Title: Protein abundance in Streptococcus pneumoniae strain 180-15 grown in serum [1-422 of 844]

Streptococcus pneumoniae is a leading cause of pneumonia, meningitis and sepsis. This clinical strain was sampled for a resource on sepsis-causing bacteria. To mimic the bloodstream, it was put into serum at a relatively high starting density and grown for two hours at 37 °C. Whole-cell proteins were then measured by data-independent (SWATH) mass spectrometry.

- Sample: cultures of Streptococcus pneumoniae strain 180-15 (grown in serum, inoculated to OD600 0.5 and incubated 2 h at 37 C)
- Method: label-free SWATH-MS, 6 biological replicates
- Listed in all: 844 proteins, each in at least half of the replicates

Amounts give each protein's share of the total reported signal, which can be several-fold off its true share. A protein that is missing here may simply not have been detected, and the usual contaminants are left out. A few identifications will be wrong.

phosphoglycerate kinase (WP_001096743.1): 4%; type I glyceraldehyde-3-phosphate dehydrogenase (WP_000260666.1): 4%; Pyruvate oxidase (spxB): 3.6%; L-lactate oxidase (WP_000120709.1): 2.6%; elongation factor Tu (WP_001040724.1): 2.5%; type 1 glycerol-3-phosphate oxidase (WP_000395918.1): 2.1%; bifunctional acetaldehyde-CoA/alcohol dehydrogenase (WP_000763967.1): 1.7%; Maltooligosaccharide ABC transporter solute-binding lipoprotein (malX): 1.7%; nucleotide sugar dehydrogenase (WP_000684066.1): 1.5%.
molecular chaperone DnaK (WP_000034662.1): 1.3%; 30S ribosomal protein S2 (WP_000268466.1): 1.1%; Small ribosomal subunit protein bS1 (rpsA): 1.1%; 50S ribosomal protein L7/L12 (WP_001196960.1): 1%; phosphopyruvate hydratase (WP_000022813.1): 0.96%; carbohydrate ABC transporter substrate-binding protein (WP_000672121.1): 0.91%; elongation factor G (WP_000090344.1): 0.89%; alcohol dehydrogenase (WP_000649468.1): 0.88%; glycerol kinase (WP_000076776.1): 0.84%.
30S ribosomal protein S8 (WP_000245505.1): 0.77%; 50S ribosomal protein L5 (WP_000013542.1): 0.71%; 30S ribosomal protein S4 (WP_000092756.1): 0.7%; Asp23/Gls24 family envelope stress response protein (WP_000064115.1): 0.69%; pyruvate kinase (WP_001042809.1): 0.69%; trigger factor (WP_000116468.1): 0.67%; NAD(P)H-dependent oxidoreductase (WP_000039617.1): 0.67%; 30S ribosomal protein S5 (WP_000874201.1): 0.61%; tagatose-bisphosphate aldolase (WP_001229114.1): 0.6%.
50S ribosomal protein L13 (WP_001044624.1): 0.6%; LPXTG-anchored neuraminidase NanA (WP_014632427.1): 0.6%; 50S ribosomal protein L2 (WP_000512911.1): 0.58%; 30S ribosomal protein S3 (WP_000529936.1): 0.56%; DNA-directed RNA polymerase subunit beta' (WP_127821355.1): 0.56%; alcohol dehydrogenase AdhP (WP_000649168.1): 0.54%; thioredoxin (WP_001029580.1): 0.53%; phosphocarrier protein HPr (WP_061646201.1): 0.52%; PTS mannose transporter subunit IIAB (WP_000021978.1): 0.51%.
30S ribosomal protein S7 (WP_000087873.1): 0.49%; phosphoglycerate mutase (WP_000240129.1): 0.48%; cell division protein FtsZ (WP_000144278.1): 0.46%; dihydrolipoyl dehydrogenase (WP_001162947.1): 0.46%; beta-ketoacyl-[acyl-carrier-protein] synthase II (WP_000774063.1): 0.45%; ornithine carbamoyltransferase (WP_000185363.1): 0.44%; NADP-dependent glyceraldehyde-3-phosphate dehydrogenase (WP_000199380.1): 0.42%; 30S ribosomal protein S9 (WP_000075973.1): 0.41%; DNA-directed RNA polymerase subunit beta (rpoB): 0.41%.
50S ribosomal protein L22 (WP_000818137.1): 0.41%; glucose-6-phosphate isomerase (WP_000018259.1): 0.41%; 50S ribosomal protein L19 (WP_001068669.1): 0.4%; chaperonin GroEL (WP_000031573.1): 0.39%; Uracil phosphoribosyltransferase (upp): 0.38%; Carbohydrate ABC transporter substrate-binding protein (SP_0092): 0.38%; elongation factor Ts (WP_000808063.1): 0.37%; 30S ribosomal protein S10 (WP_061747949.1): 0.37%; 50S ribosomal protein L17 (WP_000331493.1): 0.37%.
ribosome recycling factor (WP_000024409.1): 0.37%; Galactose-6-phosphate isomerase subunit LacB (lacB): 0.36%; NADP-dependent phosphogluconate dehydrogenase (WP_000158781.1): 0.36%; aminopeptidase N (WP_001149115.1): 0.36%; fructose-bisphosphate aldolase (WP_001019003.1): 0.34%; formate C-acetyltransferase (WP_000260636.1): 0.34%; phosphate acetyltransferase (WP_000451584.1): 0.33%; F0F1 ATP synthase subunit beta (WP_000094354.1): 0.33%; NADP-specific glutamate dehydrogenase (WP_000199536.1): 0.33%.
ATP-dependent 6-phosphofructokinase (WP_000820852.1): 0.32%; Large ribosomal subunit protein uL4 (rplD): 0.32%; 30S ribosomal protein S15 (WP_001018251.1): 0.32%; transketolase (WP_000067855.1): 0.32%; arginine deiminase (WP_000094616.1): 0.32%; peptide ABC transporter substrate-binding protein (WP_000742234.1): 0.32%; 3-oxoacyl-[acyl-carrier-protein] reductase (WP_000763055.1): 0.31%; NADH oxidase (nox): 0.31%; endopeptidase (WP_000199274.1): 0.31%.
glutamine-hydrolyzing GMP synthase (WP_000065723.1): 0.31%; F0F1 ATP synthase subunit alpha (WP_000996639.1): 0.3%; YSIRK-type signal peptide-containing protein (WP_000679922.1): 0.3%; triose-phosphate isomerase (WP_000087896.1): 0.29%; sn-glycerol-3-phosphate ABC transporter ATP-binding protein UgpC (WP_127821351.1): 0.29%; ATP-dependent metallopeptidase FtsH/Yme1/Tma family protein (WP_000744554.1): 0.29%; type B 50S ribosomal protein L31 (WP_000710764.1): 0.29%; proline--tRNA ligase (WP_000814075.1): 0.28%; preprotein translocase subunit SecA (WP_001274087.1): 0.28%.
Large ribosomal subunit protein uL6 (rplF): 0.27%; L-lactate dehydrogenase (WP_000204733.1): 0.27%; 50S ribosomal protein L1 (WP_001085675.1): 0.27%; DUF4982 domain-containing protein (WP_000515233.1): 0.27%; galactose-6-phosphate isomerase subunit LacA (WP_000029272.1): 0.27%; endolytic transglycosylase MltG (WP_001291642.1): 0.26%; FAD-containing oxidoreductase (WP_000958941.1): 0.26%; Fe-S cluster assembly ATPase SufC (WP_000110904.1): 0.26%; 30S ribosomal protein S6 (WP_001151785.1): 0.26%.
acetate kinase (WP_000167765.1): 0.26%; ATP-dependent Clp protease ATP-binding subunit (WP_001109679.1): 0.26%; aspartate--ammonia ligase (WP_000747993.1): 0.25%; adenylate kinase (WP_001050436.1): 0.25%; translation initiation factor IF-2 (WP_000039210.1): 0.25%; phosphopentomutase (WP_000033102.1): 0.25%; phosphoenolpyruvate--protein phosphotransferase (WP_000138135.1): 0.25%; thiol peroxidase (WP_000256028.1): 0.24%; foldase PrsA (WP_000727935.1): 0.24%.
30S ribosomal protein S13 (WP_000090781.1): 0.23%; Fe-S cluster assembly protein SufB (WP_000797065.1): 0.23%; UTP--glucose-1-phosphate uridylyltransferase GalU (WP_000202230.1): 0.23%; PTS sugar transporter subunit IIB (WP_000590563.1): 0.23%; enoyl-[acyl-carrier-protein] reductase FabK (WP_127821346.1): 0.23%; Pneumolysin (ply): 0.23%; manganese-dependent inorganic pyrophosphatase (WP_000036043.1): 0.22%; N-acetylneuraminate lyase (WP_001281507.1): 0.22%; cell surface protein (WP_127821344.1): 0.22%.
DNA-directed RNA polymerase subunit alpha (WP_000568988.1): 0.22%; translational GTPase TypA (WP_000164111.1): 0.22%; hypothetical protein (WP_001130040.1): 0.21%; CsbD family protein (WP_000109957.1): 0.21%; 50S ribosomal protein L29 (WP_000772918.1): 0.21%; 50S ribosomal protein L15 (WP_000766087.1): 0.21%; septation ring formation regulator EzrA (WP_000064831.1): 0.21%; phosphoglucosamine mutase (WP_000521423.1): 0.2%; phospho-sugar mutase (WP_000121710.1): 0.2%.
phage major capsid protein (WP_001030357.1): 0.2%; arginine--tRNA ligase (WP_001092701.1): 0.2%; catabolite control protein A (WP_000990608.1): 0.19%; acyl carrier protein (WP_000257841.1): 0.19%; glucose-1-phosphate adenylyltransferase subunit GlgD (WP_000687073.1): 0.19%; BMP family ABC transporter substrate-binding protein (WP_001036128.1): 0.19%; adenylosuccinate synthase (WP_000205044.1): 0.19%; dipeptidase PepV (WP_000560279.1): 0.19%; 50S ribosomal protein L3 (WP_000160197.1): 0.18%.
50S ribosomal protein L11 (WP_001085809.1): 0.18%; acetyl-CoA carboxylase biotin carboxylase subunit (WP_000488675.1): 0.18%; thioredoxin (WP_000434650.1): 0.18%; carbamate kinase (WP_000013420.1): 0.18%; glutamate--tRNA ligase (WP_000031078.1): 0.18%; [acyl-carrier-protein] S-malonyltransferase (WP_000167622.1): 0.18%; NAD(P)H-dependent glycerol-3-phosphate dehydrogenase (WP_000415109.1): 0.17%; glucose-1-phosphate adenylyltransferase (WP_000787276.1): 0.17%; tRNA uridine 5-carboxymethylaminomethyl modification enzyme MnmG (mnmG): 0.17%.
alanine--tRNA ligase (WP_000811762.1): 0.17%; IMP dehydrogenase (WP_000073423.1): 0.16%; aspartate kinase (WP_000869674.1): 0.16%; PTS mannose/fructose/sorbose transporter family subunit IID (WP_000136861.1): 0.16%; class 1b ribonucleoside-diphosphate reductase subunit alpha (WP_000523249.1): 0.16%; DAK2 domain-containing protein (WP_000036661.1): 0.16%; dihydrolipoamide acetyltransferase (WP_000752696.1): 0.16%; Fe-S cluster assembly protein SufD (WP_000196416.1): 0.16%; superoxide dismutase (WP_000974746.1): 0.16%.
aminopeptidase (WP_000243947.1): 0.16%; redox-regulated ATPase YchF (WP_001218707.1): 0.15%; elongation factor P (WP_000568640.1): 0.15%; glycine--tRNA ligase subunit beta (WP_000164753.1): 0.15%; ABC-F family ATP-binding cassette domain-containing protein (WP_000025387.1): 0.15%; methionine--tRNA ligase (WP_001291365.1): 0.15%; glycogen synthase GlgA (WP_000697294.1): 0.14%; alpha-ketoacid dehydrogenase subunit beta (WP_000448724.1): 0.14%; 30S ribosomal protein S19 (WP_000533766.1): 0.14%.
peptide deformylase (WP_001272961.1): 0.14%; CoA-binding protein (WP_000076479.1): 0.14%; ribosome-associated translation inhibitor RaiA (WP_000599107.1): 0.14%; DEAD/DEAH box helicase (WP_000671115.1): 0.13%; ABC transporter ATP-binding protein (WP_000054201.1): 0.13%; 50S ribosomal protein L10 (WP_001287278.1): 0.13%; polyribonucleotide nucleotidyltransferase (WP_001118981.1): 0.13%; type I glutamate--ammonia ligase (WP_001122899.1): 0.13%; carbamoyl-phosphate synthase large subunit (WP_001126438.1): 0.13%.
30S ribosomal protein S16 (WP_000268761.1): 0.13%; ribosome biogenesis GTPase Der (WP_001207697.1): 0.13%; 30S ribosomal protein S20 (WP_001274000.1): 0.13%; ABC transporter ATP-binding protein (WP_000575210.1): 0.13%; glycogen/starch/alpha-glucan family phosphorylase (WP_000950158.1): 0.13%; iron-siderophore ABC transporter substrate-binding protein (WP_000790743.1): 0.13%; ribose-phosphate diphosphokinase (WP_000010163.1): 0.13%; bifunctional UDP-N-acetylglucosamine diphosphorylase/glucosamine-1-phosphate N-acetyltransferase GlmU (WP_000064408.1): 0.12%; SIS domain-containing protein (WP_000903553.1): 0.12%.
tyrosine--tRNA ligase (WP_000546886.1): 0.12%; transcription termination/antitermination protein NusG (WP_000376736.1): 0.12%; UDP-N-acetylglucosamine 1-carboxyvinyltransferase (WP_000358034.1): 0.12%; PBP1A family penicillin-binding protein (WP_001040010.1): 0.12%; thioredoxin-disulfide reductase (WP_000272311.1): 0.12%; 50S ribosomal protein L23 (WP_001055347.1): 0.12%; PTS system mannose/fructose/N-acetylgalactosamine-transporter subunit IIB (WP_000156967.1): 0.12%; nucleoside-diphosphate kinase (WP_000351847.1): 0.12%; Stp1/IreP family PP2C-type Ser/Thr phosphatase (WP_000406248.1): 0.11%.
thiamine pyrophosphate-dependent dehydrogenase E1 component subunit alpha (WP_000105360.1): 0.11%; aminopeptidase C (WP_000991635.1): 0.11%; N-acetylmuramoyl-L-alanine amidase family protein (WP_000405240.1): 0.11%; cell division protein FtsA (WP_000090410.1): 0.11%; glutamine--fructose-6-phosphate transaminase (isomerizing) (WP_000334270.1): 0.11%; Asp-tRNA(Asn)/Glu-tRNA(Gln) amidotransferase subunit GatB (WP_001008680.1): 0.11%; Glutamyl-tRNA(Gln) amidotransferase subunit A (gatA): 0.11%; recombinase RecA (WP_001085463.1): 0.11%; transcription termination/antitermination protein NusA (WP_000032273.1): 0.11%.
nicotinate phosphoribosyltransferase (WP_000283157.1): 0.11%; aminopeptidase P family protein (WP_000040911.1): 0.11%; SPFH domain-containing protein (WP_000963953.1): 0.1%; ATP-binding cassette domain-containing protein (WP_000958770.1): 0.1%; DNA gyrase subunit A (WP_001152997.1): 0.1%; ribose-phosphate diphosphokinase (WP_001283813.1): 0.1%; methylenetetrahydrofolate--tRNA-(uracil(54)-C(5))-methyltransferase (FADH(2)-oxidizing) TrmFO (WP_000083731.1): 0.1%; ribonuclease J (WP_000331961.1): 0.1%; UDP-glucose 4-epimerase GalE (WP_001156527.1): 0.1%.
WP_000143265.1: 0.1%; nucleotide exchange factor GrpE (WP_000046030.1): 0.1%; DeoR/GlpR transcriptional regulator (WP_000917600.1): 0.1%; histidine--tRNA ligase (WP_000775892.1): 0.1%; 50S ribosomal protein L16 (WP_000960946.1): 0.099%; methionine adenosyltransferase (WP_000003929.1): 0.099%; N-acetylmannosamine-6-phosphate 2-epimerase (WP_001135651.1): 0.098%; peptide ABC transporter substrate-binding protein (WP_000748889.1): 0.098%; 50S ribosomal protein L32 (WP_000290417.1): 0.098%.
LPXTG-anchored pullulanase SpuA (WP_001232780.1): 0.097%; HU family DNA-binding protein (WP_001284639.1): 0.097%; DNA topoisomerase (ATP-hydrolyzing) subunit B (WP_000134054.1): 0.097%; adenylosuccinate lyase (WP_000610745.1): 0.096%; homoserine dehydrogenase (WP_000216376.1): 0.093%; Tagatose-6-phosphate kinase (lacC): 0.092%; DivIVA domain-containing protein (WP_074017664.1): 0.092%; valine--tRNA ligase (WP_000032227.1): 0.092%; transporter substrate-binding domain-containing protein (WP_001227289.1): 0.092%.
30S ribosomal protein S12 (WP_001142332.1): 0.091%; RNA polymerase sigma factor RpoD (WP_000201898.1): 0.091%; acetyl-CoA carboxylase carboxyl transferase subunit alpha (WP_001017399.1): 0.091%; phosphoenolpyruvate carboxylase (WP_000058181.1): 0.09%; lipoate--protein ligase (WP_000873993.1): 0.09%; exodeoxyribonuclease III (WP_000767472.1): 0.09%; amino acid ABC transporter substrate-binding protein (WP_000724951.1): 0.089%; CsbD family protein (WP_000051195.1): 0.089%; peptidase T (WP_000222056.1): 0.088%.
2-C-methyl-D-erythritol 4-phosphate cytidylyltransferase (WP_000638502.1): 0.087%; glutathione-disulfide reductase (WP_001209594.1): 0.087%; transporter substrate-binding domain-containing protein (WP_000726258.1): 0.086%; phenylalanine--tRNA ligase subunit beta (WP_000961504.1): 0.085%; TrkA family potassium uptake protein (WP_001283896.1): 0.085%; alpha-glucosidase (WP_001156820.1): 0.085%; DNA starvation/stationary phase protection protein (WP_001006525.1): 0.084%; signal recognition particle protein (WP_000863637.1): 0.084%; bifunctional phosphoribosylaminoimidazolecarboxamide formyltransferase/IMP cyclohydrolase (WP_000167082.1): 0.084%.
acetyl-CoA carboxylase carboxyltransferase subunit beta (WP_001173353.1): 0.083%; 50S ribosomal protein L14 (WP_000616545.1): 0.083%; glucose-6-phosphate dehydrogenase (WP_000096124.1): 0.083%; threonine--tRNA ligase (WP_000608354.1): 0.082%; rRNA pseudouridine synthase (WP_001222228.1): 0.082%; YSIRK-type signal peptide-containing protein (WP_015511337.1): 0.082%; aspartate--tRNA ligase (WP_127821353.1): 0.082%; molecular chaperone DnaJ (WP_001066293.1): 0.081%; phosphoribosylformylglycinamidine synthase (WP_000361178.1): 0.081%.
YlbF/YmcA family competence regulator (WP_000065963.1): 0.081%; anaerobic ribonucleoside-triphosphate reductase (WP_000551002.1): 0.08%; ROK family glucokinase (WP_000078572.1): 0.08%; 50S ribosomal protein L20 (WP_000124836.1): 0.079%; choline kinase (WP_000411215.1): 0.079%; tRNA dihydrouridine synthase DusB (WP_073177482.1): 0.078%; DUF4479 domain-containing protein (WP_000578286.1): 0.078%; enoyl-CoA hydratase (WP_000400059.1): 0.077%; ABC transporter ATP-binding protein (WP_000895292.1): 0.077%.
lysine--tRNA ligase (WP_000102460.1): 0.077%; ATP-dependent Clp protease ATP-binding subunit ClpX (WP_000106346.1): 0.077%; bifunctional riboflavin kinase/FAD synthetase (WP_000587444.1): 0.077%; ribonuclease J (WP_000065636.1): 0.076%; M42 family peptidase (WP_001077251.1): 0.076%; methionyl aminopeptidase (WP_000631543.1): 0.075%; WP_000061641.1: 0.075%; Formate--tetrahydrofolate ligase (fhs): 0.074%; Probable dihydroorotate dehydrogenase A (fumarate) (pyrDA): 0.074%.
50S ribosomal protein L30 (WP_001843973.1): 0.074%; leucine--tRNA ligase (WP_000011760.1): 0.074%; Oligopeptide transport ATP-binding protein AmiF (amiF): 0.072%; PTS trehalose transporter subunit IIBC (WP_074186941.1): 0.071%; 6-phospho-beta-galactosidase (WP_000169249.1): 0.071%; signal recognition particle-docking protein FtsY (WP_000522313.1): 0.071%; oligoendopeptidase F (WP_000244134.1): 0.07%; type I 3-dehydroquinate dehydratase (WP_000767754.1): 0.07%; pyridoxal phosphate-dependent aminotransferase (WP_000666469.1): 0.07%.
glycine--tRNA ligase subunit alpha (WP_000038744.1): 0.07%; 30S ribosomal protein S18 (WP_000068664.1): 0.069%; adenine phosphoribosyltransferase (WP_001049323.1): 0.069%; bifunctional hydroxymethylpyrimidine kinase/phosphomethylpyrimidine kinase (WP_000221749.1): 0.068%; transcription elongation factor GreA (WP_000818760.1): 0.068%; 30S ribosomal protein S17 (WP_000440801.1): 0.068%; ABC transporter ATP-binding protein (WP_000929853.1): 0.067%; ABC transporter ATP-binding protein (WP_000571038.1): 0.067%; RNase adapter RapZ (WP_000163033.1): 0.066%.
Serine hydroxymethyltransferase (glyA): 0.066%; phosphate ABC transporter ATP-binding protein (WP_000128641.1): 0.065%; deoxyribose-phosphate aldolase (WP_000773673.1): 0.064%; threonine synthase (WP_000177159.1): 0.064%; aminoglycoside phosphotransferase (WP_000363002.1): 0.063%; beta-galactosidase (WP_000196580.1): 0.063%; transporter substrate-binding domain-containing protein (WP_000837356.1): 0.062%; YSIRK-type signal peptide-containing protein (WP_000417148.1): 0.062%; ABC transporter permease/substrate-binding protein (WP_000182975.1): 0.061%.
hypoxanthine phosphoribosyltransferase (WP_000892185.1): 0.061%; DNA polymerase III subunit beta (WP_000581155.1): 0.061%; MetQ/NlpA family ABC transporter substrate-binding protein (WP_000694508.1): 0.061%; tRNA uridine-5-carboxymethylaminomethyl(34) synthesis GTPase MnmE (WP_000632719.1): 0.061%; phosphate ABC transporter ATP-binding protein (WP_000109223.1): 0.061%; elongation factor 4 (WP_001047216.1): 0.061%; DNA polymerase I (WP_001809267.1): 0.06%; enolase (WP_000691719.1): 0.06%; YSIRK-type signal peptide-containing protein (WP_079115387.1): 0.06%.
glutamyl aminopeptidase (WP_000209199.1): 0.06%; excinuclease ABC subunit UvrA (WP_001152868.1): 0.06%; glucosamine-6-phosphate deaminase (WP_000864617.1): 0.06%; chromosome segregation protein SMC (WP_000280910.1): 0.059%; serine--tRNA ligase (WP_000884256.1): 0.059%; RNA-binding transcriptional accessory protein (WP_000359141.1): 0.059%; ketol-acid reductoisomerase (WP_000218054.1): 0.059%; Peptide chain release factor 3 (prfC): 0.059%; Gfo/Idh/MocA family oxidoreductase (WP_000241719.1): 0.058%.
DNA helicase PcrA (WP_000992861.1): 0.058%; cysteine synthase A (WP_000029867.1): 0.058%; cell division regulator GpsB (WP_001808467.1): 0.057%; LLM class flavin-dependent oxidoreductase (WP_000229763.1): 0.057%; ribonuclease Y (WP_000404940.1): 0.057%; polysaccharide biosynthesis protein (WP_001035700.1): 0.057%; cation-translocating P-type ATPase (WP_000032474.1): 0.057%; YbbR-like domain-containing protein (WP_000742290.1): 0.056%; tRNA-specific 2-thiouridylase MnmA (mnmA): 0.056%.
F0F1 ATP synthase subunit gamma (WP_000301212.1): 0.056%; nitroreductase family protein (WP_000670162.1): 0.056%; pyridoxal 5'-phosphate synthase lyase subunit PdxS (WP_000138517.1): 0.056%; Xaa-Pro dipeptidyl-peptidase (WP_001212037.1): 0.055%; Sapep family Mn(2+)-dependent dipeptidase (WP_000686972.1): 0.055%; LPXTG cell wall anchor domain-containing protein (WP_000472976.1): 0.054%; dihydroxy-acid dehydratase (WP_000137358.1): 0.054%; DEAD/DEAH box helicase (WP_000011000.1): 0.054%; PTS lactose transporter subunit IIBC (WP_001037342.1): 0.053%.
tryptophan--tRNA ligase (WP_000165445.1): 0.053%; acetyl-CoA carboxylase biotin carboxyl carrier protein (WP_001052243.1): 0.053%; 5-methyltetrahydropteroyltriglutamate--homocysteine S-methyltransferase (WP_000108202.1): 0.053%; pyridoxal phosphate-dependent aminotransferase (WP_000366345.1): 0.053%; hypothetical protein (WP_000461498.1): 0.053%; type I pullulanase (WP_000283076.1): 0.053%; metallophosphoesterase (WP_001118962.1): 0.053%; aldo/keto reductase (WP_001099678.1): 0.053%; mannose-6-phosphate isomerase, class I (WP_001294282.1): 0.053%.
aspartate-semialdehyde dehydrogenase (WP_000542477.1): 0.053%; peptidoglycan GlcNAc deacetylase (WP_042672207.1): 0.052%; hypothetical protein (WP_000191279.1): 0.052%; type I DNA topoisomerase (WP_000179682.1): 0.051%; 2,3,4,5-tetrahydropyridine-2,6-dicarboxylate N-acetyltransferase (WP_000127465.1): 0.051%; UTP--glucose-1-phosphate uridylyltransferase (cap3C): 0.05%; co-chaperone GroES (WP_000917304.1): 0.05%; YSIRK-type signal peptide-containing protein (WP_127821345.1): 0.05%; DUF1846 domain-containing protein (WP_000743630.1): 0.049%.
carboxymuconolactone decarboxylase family protein (WP_000206761.1): 0.049%; IreB family regulatory phosphoprotein (WP_000507059.1): 0.049%; SAM-dependent DNA methyltransferase (WP_000627748.1): 0.049%; ABC transporter ATP-binding protein (WP_001279126.1): 0.049%; UDP-N-acetylmuramate--L-alanine ligase (WP_000048090.1): 0.048%; PTS fructose transporter subunit IIC (WP_000701464.1): 0.048%; alpha-mannosidase (WP_000432765.1): 0.048%; LemA family protein (WP_000219827.1): 0.048%; histidine phosphatase family protein (WP_074017567.1): 0.048%.
alkaline shock response membrane anchor protein AmaP (WP_000030213.1): 0.047%; pyroglutamyl-peptidase I (WP_000699369.1): 0.047%; N-acetylglucosamine-6-phosphate deacetylase (WP_001134457.1): 0.047%; amino acid ABC transporter ATP-binding protein (WP_001096313.1): 0.046%; cell division ATP-binding protein FtsE (WP_000022264.1): 0.046%; ABC transporter ATP-binding protein (WP_000159555.1): 0.046%; Manganese ABC transporter substrate-binding lipoprotein PsaA (psaA): 0.046%; sugar ABC transporter substrate-binding protein (WP_000738763.1): 0.046%; YihA family ribosome biogenesis GTP-binding protein (WP_000422599.1): 0.046%.
diaminopimelate decarboxylase (WP_000856521.1): 0.045%; hypothetical protein (WP_000595757.1): 0.045%; tRNA 4-thiouridine(8) synthase ThiI (WP_001200080.1): 0.045%; 3-deoxy-7-phosphoheptulonate synthase (WP_000864061.1): 0.045%; 3-phosphoshikimate 1-carboxyvinyltransferase (WP_001810470.1): 0.045%; Stk1 family PASTA domain-containing Ser/Thr kinase (WP_000614540.1): 0.045%; glycosyltransferase (WP_000287927.1): 0.045%; Uridylate kinase (pyrH): 0.044%; 6,7-dimethyl-8-ribityllumazine synthase (WP_001099502.1): 0.044%.
rhodanese-like domain-containing protein (WP_000259263.1): 0.044%; phosphoribosylformylglycinamidine cyclo-ligase (WP_000182558.1): 0.044%; D-alanyl-D-alanine carboxypeptidase family protein (WP_000747778.1): 0.044%; ABC transporter permease (WP_000759902.1): 0.044%; bifunctional Cof-type HAD-IIB family hydrolase/peptidylprolyl isomerase (WP_000339028.1): 0.044%; bacteriocin-associated integral membrane family protein (WP_000724266.1): 0.044%; cysteine--tRNA ligase (WP_000591096.1): 0.043%; alpha-xylosidase (WP_000688759.1): 0.043%; DNA-directed RNA polymerase subunit omega (WP_000979235.1): 0.043%.
S-ribosylhomocysteine lyase (WP_000032550.1): 0.042%; peptide chain release factor 1 (WP_001028796.1): 0.042%; D-alanine--D-alanine ligase (WP_000814650.1): 0.041%; hypothetical protein (WP_000852241.1): 0.041%; ribosome biogenesis GTPase YlqF (WP_000201299.1): 0.041%; saccharopine dehydrogenase family protein (WP_000088774.1): 0.041%; YbaB/EbfC family nucleoid-associated protein (WP_000981526.1): 0.041%; hydroxymethylglutaryl-CoA synthase (WP_000998529.1): 0.041%; Penicillin-binding protein 2X (pbpX): 0.041%.
4-alpha-glucanotransferase (WP_000747287.1): 0.04%; response regulator transcription factor (WP_000722076.1): 0.04%; TlpA family protein disulfide reductase (WP_000757369.1): 0.04%; serine protease (WP_001808347.1): 0.04%; DegV family protein (WP_000219939.1): 0.04%; SAM-dependent DNA methyltransferase (WP_000029039.1): 0.04%; pyridoxal phosphate-dependent aminotransferase (WP_000777799.1): 0.039%; HD domain-containing protein (WP_000703180.1): 0.039%; hypothetical protein (WP_001196049.1): 0.039%.
Ribonuclease M5 (rnmV): 0.038%; tRNA (adenosine(37)-N6)-threonylcarbamoyltransferase complex dimerization subunit type 1 TsaB (WP_000865733.1): 0.038%; ammonia-dependent NAD(+) synthetase (WP_000058033.1): 0.038%; RIP metalloprotease RseP (WP_000900660.1): 0.038%; amino acid ABC transporter ATP-binding protein (WP_000140944.1): 0.038%; ATP-dependent Clp protease proteolytic subunit (WP_000613477.1): 0.038%; ATP-dependent Clp protease ATP-binding subunit (WP_001063431.1): 0.037%; PTS glucose transporter subunit IIABC (WP_000974066.1): 0.037%; HPr kinase/phosphorylase (WP_014678358.1): 0.037%.
alpha,alpha-phosphotrehalase (WP_000171215.1): 0.037%; nucleoside-diphosphate kinase (WP_000438289.1): 0.036%; glycerol dehydrogenase (WP_001217828.1): 0.036%; galactokinase (WP_000046995.1): 0.036%; isoleucine--tRNA ligase (WP_000768079.1): 0.036%; CBS domain-containing protein (WP_000268677.1): 0.036%; DNA mismatch repair protein MutS (WP_000963664.1): 0.036%; CtsR family transcriptional regulator (WP_001211273.1): 0.036%; peptide-methionine (R)-S-oxide reductase (WP_000818203.1): 0.036%.
N-acetylmuramoyl-L-alanine amidase family protein (WP_000350505.1): 0.035%; sugar-phosphatase (WP_000023531.1): 0.035%; LPXTG cell wall anchor domain-containing protein (WP_000750037.1): 0.035%; amidophosphoribosyltransferase (WP_000220633.1): 0.035%; serine/threonine protein phosphatase (WP_000133335.1): 0.035%; GMP reductase (WP_000931162.1): 0.035%; ribosome maturation factor RimM (WP_001105899.1): 0.035%; DNA-directed RNA polymerase subunit delta (WP_001808720.1): 0.035%.

Glycolytic enzymes (phosphoglycerate kinase and glyceraldehyde-3-phosphate dehydrogenase) lead the list, together with pyruvate oxidase SpxB and L-lactate oxidase, the main sources of the pneumococcus's hydrogen peroxide. Glycerol-3-phosphate oxidase and glycerol kinase also rank high, consistent with glycerol use. The surface neuraminidase NanA is among the abundant proteins.